## SH3 domain-binding protein 2 (Sh3bp2) in Mus musculus

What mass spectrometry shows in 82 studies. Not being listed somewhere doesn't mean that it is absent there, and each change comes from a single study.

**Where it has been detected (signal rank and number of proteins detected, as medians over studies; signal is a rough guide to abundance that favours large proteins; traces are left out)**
- bone marrow inflammatory monocytes [#1800 of 6700 (1 study)]
- late 1-cell embryo [#1800 of 5200 (2 studies, 1700 to 1900)]
- MII oocytes [#1900 of 5200 (2 studies, 1800 to 2100)]
- thoracic aorta [#2400 of 7900 (1 study)]
- late 2-cell embryo [#2200 of 5200 (2 studies, 2100 to 2200)]
- immortalized bone marrow-derived macrophages [#2400 of 5100 (1 study)]
- bone marrow neutrophils [#2400 of 4200 (1 study)]
- ML-1 cells [#3100 of 7000 (1 study)]
- RAW264.7 cells [#3000 of 6200 (1 study)]
- subcutaneous adipose tissue [#3600 of 8700 (1 study)]
- BMA3.1A7 cells [#3000 of 5500 (1 study)]
- visceral adipose tissue [#3800 of 8700 (1 study)]
- Hoxb8-derived macrophages [#2700 of 4300 (1 study)]
- lung neutrophils [#2700 of 4200 (1 study)]
- activated CD4+ T cells [#2900 of 4800 (1 study)]
- kidney glomerulus [#4000 of 8800 (1 study)]
- glomeruli [#4200 of 9700 (1 study)]
- B cells [#3500 of 6800 (2 studies)]
- cortical neurons [#3700 of 7000 (2 studies, 2800 to 4700)]
- spinal cord macrophages [#4100 of 8400 (1 study)]
- microglia [#3900 of 7300 (2 studies, 2400 to 5400)]
- mast cells [#3800 of 6600 (1 study)]
- kidney [#4900 of 11000 (1 study)]
- C2C12 cells [#3800 of 6100 (2 studies, 3200 to 4400)]
- liver [#4200 of 7100 (12 studies, middle half 3400 to 4800)]
- bone marrow-derived macrophages [#3900 of 6400 (4 studies, 3600 to 4200)]
- cytotoxic T cells [#3900 of 6000 (1 study)]
- podocytes [#4300 of 7400 (1 study)]
- lymph node T cells [#4200 of 7000 (1 study)]
- small cell lung cancer cells [#3900 of 5700 (1 study)]
- muscle stem cells [#4300 of 6900 (1 study)]
- J774A.1 cells [#4000 of 5900 (1 study)]
- LM3 cells [#4000 of 5800 (1 study)]
- blood myeloid cells [#4100 of 6000 (1 study)]
- Hepa 1-6 cells [#4700 of 7800 (1 study)]
- peritoneal macrophages [#4400 of 6800 (1 study)]
- CD8+ T cells [#4500 of 6900 (6 studies, 3900 to 4700)]
- Th2 cells [#4600 of 7200 (2 studies, 4400 to 4800)]
- embryo head [#4700 of 7400 (1 study)]
- cultured microglia [#4600 of 7000 (1 study)]
- CD4+ T cells [#4900 of 7200 (2 studies, 4800 to 5000)]
- ovary [#5100 of 7900 (1 study)]
- brain [#6000 of 11000 (1 study)]
- IMG microglial cells [#5200 of 7700 (2 studies, 4900 to 5600)]

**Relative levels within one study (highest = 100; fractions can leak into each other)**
- late 1-cell embryo 100, MII oocytes 92, late 2-cell embryo 81, 4-cell embryo 75, down to blastocyst 25

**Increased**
- Compound 27 Elovl1 inhibitor (5 days) vs vehicle — cytoplasmic fraction of bone marrow cells from INR leukemic mice co-cultured with bone marrow endothelial cells — 1.7-fold (n=3)
- Compound 27 Elovl1 inhibitor (7 days) vs vehicle — membrane fraction of bone marrow cells from INR leukemic mice co-cultured with bone marrow endothelial cells — 1.8-fold (n=3)
- CD3/CD28 stimulation for 48 h vs not stimulated, Foxk1 knockout — CD8+ T cells from wild-type mice — 1.9-fold (n=4)
- 6-AN/Cys@ZIF-8 (24 h) vs untreated — mouse Hepa1-6 hepatoma cells — 2.2-fold (n=4)
- LPS (24 h) vs untreated, in wild type cells — immortalized adult-derived mouse microglial (IMG) cells — 1.8-fold (n=3)
- LPS (24 h) vs untreated, in Kdm5b knockout cells — immortalized adult-derived mouse microglial (IMG) cells — 2.1-fold (n=3)
- ethanol vs untreated, in wild-type cells — mouse kidney medullary (KM) cells — quantified only in WT EtOH (n=3)
- Slc6a6 (TauT) knockout vs wild type — Lin-negative leukemia stem cells sorted from spleens of leukemic mice — 1.8-fold (n=5)
- postnatal day 10 vs day 5 — oocytes isolated from mouse ovaries — 3.8-fold (n=6)
- cerulein-induced acute pancreatitis vs sham — pancreas of mice — 2.9-fold (n=6)
- IFN-γ and LPS (24 h) vs untreated — mouse RAW264.7 macrophage cell line — 3.4-fold (n=3, technical repeats)
- imiquimod with vehicle gel vs vehicle gel only — back skin of adult mice — 1.9-fold (n=6)
- 4 weeks vs 1 week of age — spleen of C57BL/6J mice — quantified only in 4 weeks (n=10)

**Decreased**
- activated vs naive — primary B cells from mouse lymph nodes — 1.8-fold (n=3)
- TLR9 ligand added vs none, in wild-type B cells stimulated with anti-IgM and anti-CD40 — splenic CD23+ B cells from mice, purified and stimulated in vitro — 1.6-fold (n=4)
- TLR9 ligand added vs none, in Rock1 knockout B cells stimulated with anti-IgM and anti-CD40 — splenic CD23+ B cells from mice, purified and stimulated in vitro — 1.6-fold (n=4)
- anti-CD40 + IL-4 (40 h) vs naive — B cells purified from lymph nodes of adult C57BL/6 mice — 1.6-fold (n=3)
- anti-IgM (40 h) vs naive — B cells purified from lymph nodes of adult C57BL/6 mice — 3.1-fold (n=3)
- anti-IgM + anti-CD40 (40 h) vs naive — B cells purified from lymph nodes of adult C57BL/6 mice — 3.5-fold (n=3)
- anti-IgM + anti-CD40 + IL-4 (40 h) vs naive — B cells purified from lymph nodes of adult C57BL/6 mice — 1.9-fold (n=3)
- CYLD-deficient vs wild-type, day 3 of reprogramming — mouse embryonic fibroblasts and early iPSC colonies during reprogramming with Yamanaka factors — 2-fold (n=3)
- CYLD-deficient vs wild-type, day 4 of reprogramming — mouse embryonic fibroblasts and early iPSC colonies during reprogramming with Yamanaka factors — 1.7-fold (n=3)
- CCl4 vs olive oil control — liver of male C57BL/6 mice — 1.4-fold (n=3)
- liver-specific Lonp1 knockout vs wild type — liver of mice — 1.8-fold (n=3)
- postnatal day 21 vs day 15 — oocytes isolated from mouse ovaries — quantified only in P15 (n=6)
- zygotene vs leptotene spermatocytes — sorted male germ cells from mouse testis — 3.3-fold (n=3)

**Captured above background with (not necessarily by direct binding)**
- PSD95 intrabody-TurboID vs control TurboID, wild-type mice, 1 month — biotinylated proteins captured from hippocampal CA1 pyramidal neurons of mice — 2.4-fold (n=4)

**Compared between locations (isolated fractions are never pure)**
- kidney vs brain — Mus musculus — 1.6-fold higher (n=2)
- liver vs brain — Mus musculus — 1.7-fold higher (n=2)

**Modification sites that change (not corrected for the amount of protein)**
- S225 phosphorylation (Q06649): BVD-523 vs no inhibitor, wild-type Erk1, day 3 — mouse NIH3T3 cell clones stably expressing human Erk1 — 6.6-fold lower (n=3)
- S277 phosphorylation (Q06649): compound 258 (30 min) vs vehicle (30 min) — muscle bundles of mice — 4.3-fold higher (n=5)
- S414 phosphorylation (Q06649): insulin stimulation vs no insulin, both untreated — 3T3-L1 adipocytes differentiated in culture from fibroblasts — 2.3-fold higher (n=4)
- S414 phosphorylation (Q06649): insulin (100 nM, 10 min) vs no insulin, in control cells — mouse 3T3-L1 adipocytes differentiated in culture — 1.8-fold higher (n=6)
- S414 phosphorylation (Q06649): insulin (100 nM, 10 min) vs no insulin, in MPQ-treated cells — mouse 3T3-L1 adipocytes differentiated in culture — 2.2-fold higher (n=4)
- S414 phosphorylation (Q06649): chronic insulin vs untreated, both insulin-stimulated — mouse 3T3-L1 adipocytes differentiated in culture — 1.8-fold lower (n=4)
- S414 phosphorylation (Q06649): dexamethasone vs untreated, both insulin-stimulated — mouse 3T3-L1 adipocytes differentiated in culture — 2.8-fold lower (n=4); this study has 2 more such comparisons
- S442 phosphorylation (Q06649): pilocarpine-induced status epilepticus vs mock treatment, both 24 h after, diazepam given to both — hippocampus of adult male C57BL/6N mice — 1.4-fold higher (n=4)
- S442 phosphorylation (Q06649): 32 °C vs 37 °C, both in 350 mOsm/l medium — quiescent primary lung fibroblasts from mice, grown to confluence in culture — 1.6-fold higher (n=2)